## ARHGAP8 – Rho GTPase-activating protein 8, Homo sapiens

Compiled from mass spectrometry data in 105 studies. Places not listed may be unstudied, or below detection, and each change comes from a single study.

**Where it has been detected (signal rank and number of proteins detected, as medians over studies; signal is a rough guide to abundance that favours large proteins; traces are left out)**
  trophectoderm-like cells	#1600 of 8600 (1 study)
  jejunal enteroids	#1800 of 6700 (1 study)
  colon organoids	#1700 of 5400 (2 studies, 1600 to 1800)
  blastocyst	#2000 of 5800 (1 study)
  trophoblast stem cells	#1900 of 5200 (2 studies, 1800 to 2000)
  colon goblet cells	#2400 of 6800 (1 study)
  colorectal cancer organoid cells	#2100 of 4700 (2 studies, 1300 to 2800)
  induced pluripotent stem cells	#2800 of 7900 (8 studies, middle half 2600 to 3200)
  LS180 cells	#3500 of 11000 (1 study)
  embryonic stem cells	#2900 of 7100 (2 studies, 1900 to 3900)
  DLD-1 cells	#3400 of 8900 (3 studies, 1400 to 5700)
  transplanted colon organoids	#2500 of 4700 (1 study)
  ChiPS4 cells	#2500 of 3900 (1 study)
  LNCaP cells	#3500 of 7600 (2 studies, 1900 to 5100)
  pluripotent stem cells	#3100 of 5600 (1 study)
  A431 cells	#3700 of 8000 (2 studies, 3100 to 4300)
  OE33 cells	#3100 of 5500 (1 study)
  germinal vesicle oocytes	#3300 of 6000 (1 study)
  Caco-2 cells	#3300 of 5800 (2 studies, 2700 to 3900)
  bronchial epithelial cells (Homo sapiens with Severe acute respiratory syndrome-related coronavirus)	#3200 of 5400 (1 study)
  bronchial epithelial cells (Homo sapiens with Severe acute respiratory syndrome coronavirus 2)	#3200 of 5400 (1 study)
  HCT116 cells	#3500 of 6200 (8 studies, middle half 3100 to 4200)
  induced hepatocytes	#3400 of 5900 (1 study)
  LS1034 cells	#4000 of 7900 (1 study)
  bronchial epithelial cells	#3400 of 5500 (1 study)
  Caco-2 cells (Homo sapiens with Severe acute respiratory syndrome coronavirus 2)	#4000 of 7400 (1 study)
  MCF-7 cells	#4200 of 7900 (6 studies, 3800 to 4900)
  HEK293 cells	#4100 of 7300 (15 studies, middle half 3700 to 4700)
  H441 cells	#4200 of 7700 (2 studies)
  HAP1 cells	#4100 of 7100 (6 studies, 3900 to 6000)
  A2780 cells	#4100 of 7300 (1 study)
  ovarian tumor	#3900 of 6400 (1 study)
  HEK293T cells	#4500 of 8500 (4 studies, 3700 to 5000)
  iPSC-derived cardiac cells	#4100 of 6800 (1 study)
  HaCaT cells	#4700 of 9000 (2 studies, 4100 to 5200)
  prostate cancer organoids	#4200 of 7100 (1 study)
  organotypic epidermis	#4100 of 6700 (1 study)
  Calu-3 cells (Homo sapiens with Severe acute respiratory syndrome coronavirus 2)	#4300 of 7400 (3 studies, 2300 to 4800)
  SKOV3-IP1 cells	#4000 of 6300 (1 study)
  prostate cancer cells	#5000 of 9600 (1 study)
  MFM223 and MDA-MB-231 cells	#4300 of 6900 (1 study)
  intestinal organoid monolayers (Homo sapiens with microbial community)	#4100 of 6300 (1 study)
  Huh7 cells	#5000 of 9000 (2 studies, 4600 to 5400)
  kidney	#4200 of 6400 (1 study)
  Calu-3 cells	#4500 of 7400 (1 study)
  NCI-H2030 cells	#4900 of 7900 (1 study)
  SW480 cells	#5200 of 8800 (2 studies, 4700 to 5600)
  N/TERT-1 keratinocytes	#4700 of 6900 (1 study)
  GP2d cells	#4600 of 6700 (1 study)
  MDA-MB-468 cells	#5900 of 11000 (1 study)
  SW620 cells	#4700 of 6800 (1 study)
  HT-29 cells	#5500 of 9100 (3 studies, 2400 to 6400)
  HEK293 Flp-In cells	#5300 of 8400 (1 study)
  skin organoid epidermis	#4900 of 7100 (1 study)
  colorectal tumor	#5200 of 8000 (2 studies, 3800 to 6600)
  T-REx-293 cells	#4900 of 7000 (2 studies, 3600 to 6200)
  Flp-In T-REx 293 cells	#5400 of 8300 (1 study)
  SK-MEL-28 cells	#6800 of 11000 (1 study)
  1321N1 cells	#7200 of 11000 (1 study)

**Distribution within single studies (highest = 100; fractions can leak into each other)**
  HuH-6 cells 100, Hep3B cells 42, SNU-182 cells 18
  A431 cells 100, MCF7 cells 56, NCI-H2030 cells 34
  Huh-6 cells 100, Hep3B cells 42, SNU-182 cells 18

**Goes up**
  doxycycline-induced EWSR1-FLI1 knockdown vs untreated, in human CHLA-10 Ewing sarcoma cells with doxycycline-inducible EWSR1-FLI1 shRNA: 1.7x (n=3)
  embryoid body differentiation vs undifferentiated stem cells, in embryoid bodies differentiated from human HS980 embryonic stem cells vs human HS980 embryonic stem cells: 1.5x (n=3)
  SDHA knockout vs control, in human HEK293 cells: 1.8x (n=3)
  induced hepatocytes vs iPSCs, both control, in induced hepatocytes differentiated from human iPSCs in culture vs human induced pluripotent stem cells: 1.6x (n=5)
  iPSC 201B7 vs parental dermal fibroblasts, in human induced pluripotent stem cells 201B7 vs human dermal fibroblasts HDF1388 in culture: quantified only in iPSC (n=3)
  day 17 of differentiation vs day 0, in human induced pluripotent stem cells differentiated into keratinocytes in culture: 2.4x (n=5)
  RMC-7977 (168 h) vs DMSO, in human PANC-1 pancreatic cancer cells: 3.4x (n=3)

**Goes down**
  nsp15 H235A EndoU mutant vs wild-type SARS-CoV-2 (72 h), in human stem cell-derived lung alveolar type II epithelial cells: 2x (n=3)
  cortical organoids (IDMA medium) vs undifferentiated iPSCs, in 10-week cortical organoids differentiated from human induced pluripotent stem cells vs human induced pluripotent stem cells (UCLiOO017-A-1 line): quantified only in iPSC (n=3)
  Tim8b knockout vs wild type, both untreated, in human HEK293 cells: 1.7x (n=3)
  COX6B1 knockout vs wild type, in human HEK293 cells: 1.6x (n=3)
  chronic heat stress 39 °C for 1 day vs 37 °C, wild type, in human HEK293T cells: 1.9x (n=3)
  chronic heat stress 39 °C for 1 day vs 37 °C, Hsp90α knockout, in human HEK293T cells: 2x (n=3)
  chronic heat stress 39 °C for 1 day vs 37 °C, Hsp90β knockout, in human HEK293T cells: 1.7x (n=3)
  PHD2 and GSTP1 double knockout vs control, in human HT29 colorectal cancer cells: 1.6x (n=3)
  Ngn2-induced neurons (18 days) vs hiPSCs, in human hiPSC-derived Ngn2-induced neurons vs human hiPSCs: 64x (n=2)
  day 7 of neuronal induction vs undifferentiated iPSCs, in human iPSC-derived cells carrying doxycycline-inducible NGN2, cultured feeder-free: quantified only in iPSC (n=3)
  day 14 of neuronal induction vs undifferentiated iPSCs, in human iPSC-derived cells carrying doxycycline-inducible NGN2, cultured feeder-free: quantified only in iPSC (n=3)
  passage 0 vs day 17 of differentiation, in human induced pluripotent stem cells differentiated into keratinocytes in culture: 1.8x (n=5)
  day 3 of neuronal differentiation vs undifferentiated iPSCs, in human KOLF2.1J iPSCs differentiated into neurons in culture: 12x (n=5)
  day 7 of neuronal differentiation vs undifferentiated iPSCs, in human KOLF2.1J iPSCs differentiated into neurons in culture: quantified only in day 0 (n=5)
  day 10 of neuronal differentiation vs undifferentiated iPSCs, in human KOLF2.1J iPSCs differentiated into neurons in culture: quantified only in day 0 (n=5)
  day 14 of neuronal differentiation vs undifferentiated iPSCs, in human KOLF2.1J iPSCs differentiated into neurons in culture: quantified only in day 0 (n=5); this study has 2 more such comparisons
  day 3 vs day 0 of doxycycline-induced NGN3 differentiation, in human NGN3-inducible iPSC-derived neurons (NGN3m line) differentiated in culture: quantified only in Day 0 (n=3)
  day 5 vs day 0 of doxycycline-induced NGN3 differentiation, in human NGN3-inducible iPSC-derived neurons (NGN3m line) differentiated in culture: quantified only in Day 0 (n=3)
  basal-out suspension culture vs Matrigel culture, both in differentiation medium for 6 days, in human jejunal enteroids derived from adult stem cells: 2.2x (n=4)
  apical-out suspension culture vs Matrigel culture, both in differentiation medium for 6 days, in human jejunal enteroids derived from adult stem cells: 7.8x (n=4)
  compound T (48 h) vs DMSO, in human LNCaP cells: 1.7x (n=3)
  CDS2 knockout vs control sgRNA, in human NCI-H2030 lung cancer cells: 1.6x (n=4)

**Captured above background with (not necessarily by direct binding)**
  EGFP-MAST1 truncation mast116 pull-down vs EGFP alone, in GFP-Trap pull-downs from human HEK293 cells overexpressing EGFP-tagged constructs: quantified only in MAST1 trunc 116 (n=3)
  EGFP-MAST1 truncation mast168 pull-down vs EGFP alone, in GFP-Trap pull-downs from human HEK293 cells overexpressing EGFP-tagged constructs: quantified only in MAST1 trunc 168 (n=3)
  TurboID::SQSTM1 pull-down vs TurboID alone, in streptavidin pull-downs of biotinylated proteins from human HEK-293T cells transduced with lentiviral constructs: 3.3x (n=4)

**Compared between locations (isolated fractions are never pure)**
  FOXJ1-positive vs FOXJ1-negative epithelium, in laser-microdissected epithelial cells from human fallopian tube lesions and high-grade serous carcinoma: 1.8x lower (n=25)

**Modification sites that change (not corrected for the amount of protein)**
  S455 phosphorylation (P85298): 10% serum (10 min) vs untreated, in human DLD-1 cells: 2.6x lower (n=4)
  T206 phosphorylation (P85298): LB-100 (4 µM, 12 h) vs untreated, in human SW-480 colorectal adenocarcinoma cells: 1.9x higher (n=4)